**Rattus norvegicus Plxnb1, Plexin-B1**

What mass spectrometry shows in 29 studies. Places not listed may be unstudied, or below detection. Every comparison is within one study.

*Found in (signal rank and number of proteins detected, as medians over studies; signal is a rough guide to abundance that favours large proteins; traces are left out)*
• frontal cortex; rank 1200 of 5800 (2 studies, 1100 to 1400)
• hippocampus; rank 1100 of 4600 (8 studies, middle half 870 to 1700)
• spinal cord; rank 1400 of 6700 (2 studies, 910 to 1900)
• neurointermediate lobe of pituitary; rank 1600 of 7400 (2 studies, 1500 to 1700)
• nucleus accumbens; rank 1400 of 5900 (2 studies, 620 to 2300)
• cerebellum molecular layer; rank 1400 of 5100 (1 study)
• cerebellar white matter; rank 1600 of 4900 (1 study)
• medial amygdala; rank 1800 of 4500 (1 study)
• medial prefrontal cortex; rank 1800 of 4500 (1 study)
• neocortex; rank 1900 of 3300 (1 study)
• trigeminal ganglion; rank 2600 of 4800 (1 study)
• Sertoli cells; rank 2700 of 4400 (1 study)
• heart primordium; rank 3600 of 7200 (1 study)
• heart; rank 3500 of 6500 (2 studies, 2600 to 4400)
• cultured neuronal cells; rank 3700 of 6300 (1 study)
• primitive heart tube; rank 4100 of 7100 (1 study)
• right ventricle; rank 3700 of 5300 (1 study)
• left ventricle; rank 3800 of 5400 (1 study)
• glomerulus; rank 4100 of 6200 (1 study)

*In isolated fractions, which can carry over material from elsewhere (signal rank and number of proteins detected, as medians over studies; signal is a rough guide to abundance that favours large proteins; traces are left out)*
• cortical neurons, cell surface; rank 180 of 830 (1 study)
• hippocampus, synaptoneurosomes; rank 630 of 3800 (1 study)
• frontal cortex, synaptosomes; rank 1000 of 6700 (1 study)
• L6 myoblasts, membranes; rank 1400 of 6200 (1 study)

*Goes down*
• 3 days of differentiation vs undifferentiated myoblasts [membrane-enriched fraction of rat L6 myoblast cell line differentiated into myotubes]: 1.9x (n=3)
• 7-day myotubes vs undifferentiated myoblasts [membrane-enriched fraction of rat L6 myoblast cell line differentiated into myotubes]: 2.3x (n=3)

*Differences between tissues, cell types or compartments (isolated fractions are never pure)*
• synaptic vesicle fraction vs synaptosome fraction [Rattus norvegicus brain]: 2.1x lower (n=3)